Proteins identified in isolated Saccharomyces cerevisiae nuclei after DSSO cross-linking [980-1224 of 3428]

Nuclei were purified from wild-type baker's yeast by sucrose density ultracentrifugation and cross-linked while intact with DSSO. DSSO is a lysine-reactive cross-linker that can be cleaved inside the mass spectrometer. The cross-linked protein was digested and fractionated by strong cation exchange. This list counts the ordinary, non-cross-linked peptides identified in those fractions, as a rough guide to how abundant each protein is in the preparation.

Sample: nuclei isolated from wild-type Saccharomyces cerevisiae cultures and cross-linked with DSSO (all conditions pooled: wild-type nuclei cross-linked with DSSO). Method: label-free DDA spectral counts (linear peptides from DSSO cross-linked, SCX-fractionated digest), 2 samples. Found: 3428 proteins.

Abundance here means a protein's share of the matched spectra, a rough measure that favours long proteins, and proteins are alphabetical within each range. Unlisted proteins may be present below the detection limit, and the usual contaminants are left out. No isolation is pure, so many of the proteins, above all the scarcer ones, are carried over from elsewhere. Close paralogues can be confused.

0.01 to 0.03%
gene,protein,annotated_in
ADE57,"Bifunctional purine biosynthetic protein ADE5,7",cytoplasm
ADP1,Probable ATP-dependent permease,endoplasmic reticulum
ADR1,Regulatory protein ADR1,nucleus
AIM45,"Probable electron transfer flavoprotein subunit alpha, mitochondrial",mitochondrion
ALE1,Lysophospholipid acyltransferase,endoplasmic reticulum
ALG11,"GDP-Man:Man(3)GlcNAc(2)-PP-Dol alpha-1,2-mannosyltransferase",endoplasmic reticulum
ARC15,Actin-related protein 2/3 complex subunit 5,cytoplasm and cytoskeleton
ARD1,N-terminal acetyltransferase A complex catalytic subunit ARD1,cytoplasm
ARO8,Aromatic/aminoadipate aminotransferase 1,cytoplasm
ATM1,"Iron-sulfur clusters transporter ATM1, mitochondrial",mitochondrion
ATP7,"ATP synthase subunit d, mitochondrial",mitochondrion
BAP2,Leu/Val/Ile amino-acid permease,cell membrane
BCY1,cAMP-dependent protein kinase regulatory subunit,cytoplasm and nucleus
BDP1,Transcription factor TFIIIB component B'',nucleus
BFR2,Protein BFR2,nucleus and nucleolus
BNA3,Probable kynurenine--oxoglutarate transaminase BNA3,cytoplasm and mitochondrion
BPT1,Bile pigment transporter 1,vacuole
BUD22,Bud site selection protein 22,nucleus
BUR2,Protein BUR2,nucleus
CAP2,F-actin-capping protein subunit beta,cytoplasm and cytoskeleton
CBF1,Centromere-binding protein 1,nucleus and mitochondrion
CBP3,"Protein CBP3, mitochondrial",mitochondrion
CCT7,T-complex protein 1 subunit eta,cytoplasm
CDC31,Cell division control protein 31,nucleus and cytoplasm
CDC73,Cell division control protein 73,nucleus and nucleoplasm
CDC9,DNA ligase 1,mitochondrion and nucleus
CFT1,Protein CFT1,nucleus
CHA1,Catabolic L-serine/threonine dehydratase,mitochondrion
CIN8,Kinesin-like protein CIN8,cytoplasm and cytoskeleton
CIT1,"Citrate synthase, mitochondrial",mitochondrion
COA1,Cytochrome c oxidase assembly factor 1,mitochondrion
COQ1,"Hexaprenyl pyrophosphate synthase, mitochondrial",mitochondrion
CPR4,Peptidyl-prolyl cis-trans isomerase CPR4,membrane
CPR6,Peptidyl-prolyl cis-trans isomerase CPR6,cytoplasm
CRP1,Cruciform DNA-recognizing protein 1,
CTF18,Chromosome transmission fidelity protein 18,nucleus
CYR1,Adenylate cyclase,
DAP2,Dipeptidyl aminopeptidase B,vacuole
DEF1,RNA polymerase II degradation factor 1,cytoplasm and nucleus
DEP1,Transcriptional regulatory protein DEP1,cytoplasm and nucleus
DIC1,Mitochondrial dicarboxylate transporter,mitochondrion
DJP1,DnaJ-like protein 1,cytoplasm
DYS1,Deoxyhypusine synthase,
EGD1,Nascent polypeptide-associated complex subunit beta-1,cytoplasm and nucleus
EGD2,Nascent polypeptide-associated complex subunit alpha,cytoplasm and nucleus
ELP4,Elongator complex protein 4,cytoplasm and nucleus
EMC3,ER membrane protein complex subunit 3,endoplasmic reticulum
EPL1,Enhancer of polycomb-like protein 1,nucleus
ERG10,Acetyl-CoA acetyltransferase,cytoplasm and cytosol
ERG2,C-8 sterol isomerase ERG2,endoplasmic reticulum
ERG29,Ergosterol biosynthesis protein 29,endoplasmic reticulum
ERG4,Delta(24(24(1)))-sterol reductase ERG4,endoplasmic reticulum
ERP2,Protein ERP2,endoplasmic reticulum
ESC1,Silent chromatin protein ESC1,nucleus
ESF2,Pre-rRNA-processing protein ESF2,nucleus and nucleolus
FMP25,"Protein FMP25, mitochondrial",mitochondrion
FMP42,Protein FMP42,vacuole
FUN30,ATP-dependent helicase FUN30,nucleus and chromosome
GAR1,H/ACA ribonucleoprotein complex subunit GAR1,nucleus and nucleolus
GCD10,tRNA (adenine(58)-N(1))-methyltransferase non-catalytic subunit TRM6,nucleus
GCD2,Translation initiation factor eIF2B subunit delta,cytoplasm and cytosol
GCN5,Histone acetyltransferase GCN5,nucleus and cytoplasm
GCS1,ADP-ribosylation factor GTPase-activating protein GCS1,cytoplasm and mitochondrion
GCV3,"Glycine cleavage system H protein, mitochondrial",mitochondrion
GEA2,ARF guanine-nucleotide exchange factor 2,cytoplasm and cytosol
GGA2,ADP-ribosylation factor-binding protein GGA2,Golgi
GID7,GID complex subunit 7,nucleus and cytoplasm
GIN4,Serine/threonine-protein kinase GIN4,cytoplasm and bud neck
GIP3,GLC7-interacting protein 3,cytoplasm and endoplasmic reticulum
GLE2,mRNA export factor GLE2,nucleus and nuclear pore complex
GPA1,Guanine nucleotide-binding protein alpha-1 subunit,cell membrane and endosome membrane
GPI12,N-acetylglucosaminyl-phosphatidylinositol de-N-acetylase,endoplasmic reticulum
GPI13,GPI ethanolamine phosphate transferase 3,endoplasmic reticulum
GRC3,Polynucleotide 5'-hydroxyl-kinase GRC3,nucleus and nucleolus
GUT2,"Glycerol-3-phosphate dehydrogenase, mitochondrial",mitochondrion
HCR1,Eukaryotic translation initiation factor 3 subunit J,cytoplasm
HEK2,Heterogeneous nuclear rnp K-like protein 2,cytoplasm and p-body
HEM14,Protoporphyrinogen oxidase,mitochondrion
HFI1,SAGA complex subunit HFI1,nucleus
HOM3,Aspartokinase,
HOS3,Histone deacetylase HOS3,nucleus
HPT1,Hypoxanthine-guanine phosphoribosyltransferase,cytoplasm and nucleus
HRI1,Protein HRI1,cytoplasm and nucleus
HRP1,Nuclear polyadenylated RNA-binding protein 4,cytoplasm and nucleus
HSH155,U2 snRNP component HSH155,nucleus
HSL7,Protein arginine N-methyltransferase HSL7,bud neck
HSP42,Heat shock protein 42,
HXT4,Low-affinity glucose transporter HXT4,cell membrane
INP53,Polyphosphatidylinositol phosphatase INP53,cytoplasm
IPI3,Pre-rRNA-processing protein IPI3,nucleus
IRA1,Inhibitory regulator protein IRA1,cytoplasm
IRC5,Uncharacterized ATP-dependent helicase IRC5,nucleus
IRR1,Cohesin subunit SCC3,nucleus and chromosome
IXR1,Intrastrand cross-link recognition protein,nucleus
KAR3,Kinesin-like protein KAR3,cytoplasm and cytoskeleton
KEL3,Kelch repeat-containing protein 3,
KIN1,Serine/threonine protein kinase KIN1,cytoplasm and cell membrane
KRE2,Glycolipid 2-alpha-mannosyltransferase,Golgi
LEA1,U2 small nuclear ribonucleoprotein A',nucleus
LTV1,Protein LTV1,nucleus and cytoplasm
LYS21,"Homocitrate synthase, mitochondrial",mitochondrion
LYS4,"Homoaconitase, mitochondrial",mitochondrion
MAD1,Spindle assembly checkpoint component MAD1,nucleus
MCM5,Minichromosome maintenance protein 5,nucleus
MDM20,N-terminal acetyltransferase B complex subunit MDM20,cytoplasm
MFT1,THO complex subunit MFT1,nucleus
MGM1,"Dynamin-like GTPase MGM1, mitochondrial",mitochondrion
MGR3,Mitochondrial inner membrane i-AAA protease supercomplex subunit MGR3,mitochondrion
MKT1,Post-transcriptional regulator MKT1,cytoplasm and cytosol
MLC1,Myosin light chain 1,bud neck and bud tip
MMS1,E3 ubiquitin-protein ligase linker protein MMS1,nucleus
MPD2,Protein disulfide isomerase MPD2,endoplasmic reticulum
MPS3,Spindle pole body assembly component MPS3,nucleus and cytoplasm
MRN1,RNA-binding protein MRN1,cytoplasm
MRPL13,Large ribosomal subunit protein mL50,mitochondrion
MRPL3,Large ribosomal subunit protein mL44,mitochondrion
MRPL40,Large ribosomal subunit protein uL24m,mitochondrion
MRPS17,Small ribosomal subunit protein uS17m,mitochondrion
MVP1,Sorting nexin MVP1,cytoplasm and endosome membrane
NAM9,Small ribosomal subunit protein uS4m,mitochondrion
NBR9,Endonuclease NBR9,cytoplasm
NFU1,"NifU-like protein, mitochondrial",mitochondrion
NGG1,SAGA complex subunit NGG1,nucleus
NNF2,Protein NNF2,endoplasmic reticulum
NPL4,Nuclear protein localization protein 4,cytoplasm and perinuclear region
NPR1,Nitrogen permease reactivator protein,cytoplasm
NRP1,Putative RNA-binding protein involved in heterochromatin assembly,chromosome and nucleus
NTH1,Cytosolic neutral trehalase,cytoplasm
NUT1,Mediator of RNA polymerase II transcription subunit 5,nucleus
OAC1,Mitochondrial oxaloacetate transport protein,mitochondrion
OM45,Mitochondrial outer membrane protein OM45,mitochondrion
ORC1,Origin recognition complex subunit 1,nucleus
OSW7,Outer spore wall protein 7,
PAN3,PAN2-PAN3 deadenylation complex subunit PAN3,cytoplasm
PBP1,PAB1-binding protein 1,cytoplasm and nucleus
PEP5,E3 ubiquitin-protein ligase PEP5,vacuole
PEX14,Peroxisomal membrane protein PEX14,peroxisome
PFF1,Vacuolar membrane protease,vacuole
PGC1,Phosphatidylglycerol phospholipase C,mitochondrion and lipid droplet
PHB2,Prohibitin-2,mitochondrion
PHO86,Inorganic phosphate transporter PHO86,membrane
PHO91,Low-affinity phosphate transporter PHO91,vacuole
PKR1,V-type ATPase assembly factor PKR1,endoplasmic reticulum
PMU1,Probable phosphoglycerate mutase PMU1,cytoplasm and nucleus
POL12,DNA polymerase alpha subunit B,nucleus
PRE1,Proteasome subunit beta type-4,cytoplasm and nucleus
PRE5,Proteasome subunit alpha type-6,cytoplasm and nucleus
PRE6,Proteasome subunit alpha type-4,cytoplasm and nucleus
PRI1,DNA primase small subunit,
PRP4,U4/U6 small nuclear ribonucleoprotein PRP4,nucleus
PRS2,Ribose-phosphate pyrophosphokinase 2,cytoplasm
PRS3,Ribose-phosphate pyrophosphokinase 3,cytoplasm
PSD1,"Phosphatidylserine decarboxylase proenzyme 1, mitochondrial",mitochondrion and lipid droplet
PSH1,RING finger protein PSH1,nucleus
PTK2,Serine/threonine-protein kinase PTK2/STK2,nucleus and cytoplasm
PUF3,mRNA-binding protein PUF3,mitochondrion and cytoplasm
PUP2,Proteasome subunit alpha type-5,cytoplasm and nucleus
PUS1,tRNA pseudouridine synthase 1,nucleus
RAD3,General transcription and DNA repair factor IIH helicase subunit XPD/RAD3,nucleus
RAD5,DNA repair protein RAD5,cytoplasm and nucleus
RDI1,Rho GDP-dissociation inhibitor,cytoplasm
RFA1,Replication factor A protein 1,nucleus
RIF1,Telomere length regulator protein RIF1,nucleus and chromosome
RLP24,Ribosome biogenesis protein RLP24,cytoplasm and nucleus
RMD9,"RNA-binding protein RMD9, mitochondrial",mitochondrion
RMT2,Protein arginine N-methyltransferase 2,cytoplasm and nucleus
RPB8,"DNA-directed RNA polymerases I, II, and III subunit RPABC3",nucleus
RPC25,DNA-directed RNA polymerase III subunit RPC8,nucleus
RPC82,DNA-directed RNA polymerase III subunit RPC3,cytoplasm and nucleus
RPL21B,Large ribosomal subunit protein eL21B,cytoplasm
RPL36A,Large ribosomal subunit protein eL36A,cytoplasm
RPL39,Large ribosomal subunit protein eL39,cytoplasm
RPN3,26S proteasome regulatory subunit RPN3,
RPN7,26S proteasome regulatory subunit RPN7,nucleus
RPO26,"DNA-directed RNA polymerases I, II, and III subunit RPABC2",cytoplasm and nucleus
RPT6,26S proteasome regulatory subunit 8 homolog,cytoplasm and nucleus
RRN9,RNA polymerase I-specific transcription initiation factor RRN9,nucleus and nucleolus
RRP36,rRNA biogenesis protein RRP36,nucleus and nucleolus
RSC1,Chromatin structure-remodeling complex subunit RSC1,nucleus
RSE1,Pre-mRNA-splicing factor RSE1,nucleus
RSM23,Small ribosomal subunit protein mS29,mitochondrion
RTT103,Regulator of Ty1 transposition protein 103,nucleus
SAC3,Nuclear mRNA export protein SAC3,nucleus
SAN1,Protein SAN1,
SEC14,SEC14 cytosolic factor,Golgi and cytoplasm
SEC17,Alpha-soluble NSF attachment protein,membrane
SEC61,Protein transport protein SEC61,endoplasmic reticulum
SET1,"Histone-lysine N-methyltransferase, H3 lysine-4 specific",nucleus and chromosome
SFB2,SED5-binding protein 2,cytoplasm and Golgi
SGD1,Suppressor of glycerol defect protein 1,nucleus and nucleolus
SGF29,SAGA complex subunit SGF29,nucleus
SGF73,SAGA complex subunit SGF73,nucleus and cytoplasm
SKI3,Superkiller protein 3,cytoplasm and nucleus
SLA1,Actin cytoskeleton-regulatory complex protein SLA1,nucleus and cell membrane
SNF12,Transcription regulatory protein SNF12,nucleus
SNP1,U1 small nuclear ribonucleoprotein 70 kDa homolog,nucleus
SNU71,U1 small nuclear ribonucleoprotein component SNU71,cytoplasm and nucleus
SNX4,Sorting nexin-4,cytoplasm and cytosol
SPP41,Protein SPP41,nucleus
SPT3,SAGA complex subunit SPT3,nucleus and cytoplasm
SQS1,Protein SQS1,cytoplasm and nucleus
SRO7,Lethal(2) giant larvae protein homolog SRO7,cytoplasm and cell membrane
SRP68,Signal recognition particle subunit SRP68,cytoplasm and nucleus
SSL1,General transcription and DNA repair factor IIH subunit SSL1,nucleus
SSL2,General transcription and DNA repair factor IIH helicase/translocase subunit XPB/SSL2,nucleus
SSO1,Protein SSO1,membrane
STE23,A-factor-processing enzyme,membrane
SUM1,Suppressor of mar1-1 protein,nucleus
SUR2,Sphingolipid C4-hydroxylase SUR2,endoplasmic reticulum
SWC4,SWR1-complex protein 4,nucleus
SWR1,Helicase SWR1,nucleus
SYG1,Protein SYG1,cell membrane
TAF14,Transcription initiation factor TFIID subunit 14,nucleus
TAF4,Transcription initiation factor TFIID subunit 4,nucleus
TCP1,T-complex protein 1 subunit alpha,cytoplasm
TFC3,Transcription factor tau 138 kDa subunit,nucleus and mitochondrion
TFC4,Transcription factor tau 131 kDa subunit,nucleus
TFG2,Transcription initiation factor IIF subunit beta,nucleus
TIF11,Eukaryotic translation initiation factor 1A,
TIF35,Eukaryotic translation initiation factor 3 subunit G,cytoplasm
TIF4632,Eukaryotic initiation factor 4F subunit p130,cytoplasm
TMA46,Translation machinery-associated protein 46,cytoplasm
TOD6,Transcriptional regulatory protein TOD6,cytoplasm and nucleus
TOM71,Protein TOM71,mitochondrion
TPK3,cAMP-dependent protein kinase type 3,
TSC10,3-ketodihydrosphingosine reductase TSC10,endoplasmic reticulum
TUP1,General transcriptional corepressor TUP1,nucleus
TYW1,S-adenosyl-L-methionine-dependent tRNA 4-demethylwyosine synthase,endoplasmic reticulum
UBP1,Ubiquitin carboxyl-terminal hydrolase 1,
UBP3,Ubiquitin carboxyl-terminal hydrolase 3,
UFD4,Ubiquitin fusion degradation protein 4,
USA1,U1 SNP1-associating protein 1,endoplasmic reticulum
VMA4,V-type proton ATPase subunit E,vacuole
VMA7,V-type proton ATPase subunit F,vacuole
VPH1,"V-type proton ATPase subunit a, vacuolar isoform",vacuole
XDJ1,DnaJ protein homolog XDJ1,mitochondrion
YBL028C,UPF0642 protein YBL028C,
YCG1,Condensin complex subunit 3,nucleus and cytoplasm
YCP4,Flavoprotein-like protein YCP4,cytoplasm and membrane raft
YEH2,Sterol esterase 2,cell membrane
YHR045W,Putative uncharacterized protein YHR045W,membrane
YIF1,Protein transport protein YIF1,endoplasmic reticulum and Golgi
YLR108C,BTB/POZ domain-containing protein YLR108C,nucleus
YMR315W,Uncharacterized protein YMR315W,
YPP1,Cargo-transport protein YPP1,cytoplasmic granule and cell membrane